BT_1070 (Predicted phosphoadenosine phosphosulfate reductase) in Bacteroides thetaiotaomicron

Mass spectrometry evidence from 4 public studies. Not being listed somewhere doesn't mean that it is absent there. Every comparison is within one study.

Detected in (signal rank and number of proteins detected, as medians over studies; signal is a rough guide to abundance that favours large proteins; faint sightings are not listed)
• cultured cells | no. 1100 of 1900 (1 study)

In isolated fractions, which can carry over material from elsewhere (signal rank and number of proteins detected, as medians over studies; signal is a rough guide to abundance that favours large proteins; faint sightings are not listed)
• cultured cells, membranes | no. 460 of 3200 (1 study)

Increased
• ppGpp0 in rokA deletion vs rokA deletion alone [whole cells of Bacteroides thetaiotaomicron VPI-5482]: 4.7-fold (n=5)
• rokA deletion in ppGpp0 background vs ppGpp0 alone [whole cells of Bacteroides thetaiotaomicron VPI-5482]: 3.8-fold (n=6)

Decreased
• co-culture with Agathobacter rectalis vs mono-culture [Bacteroides thetaiotaomicron grown anaerobically in mGAM medium]: 2.1-fold (n=4)